Integrin-linked protein kinase (ILK), Felis catus

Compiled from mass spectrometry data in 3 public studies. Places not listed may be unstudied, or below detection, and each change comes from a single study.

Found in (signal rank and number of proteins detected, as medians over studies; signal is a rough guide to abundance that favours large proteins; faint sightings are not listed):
* blood serum — #370 of 1600 (1 study)
* renal cortex — #730 of 2600 (1 study)
* renal medulla — #750 of 2400 (1 study)
* connective tissue — #800 of 1800 (1 study)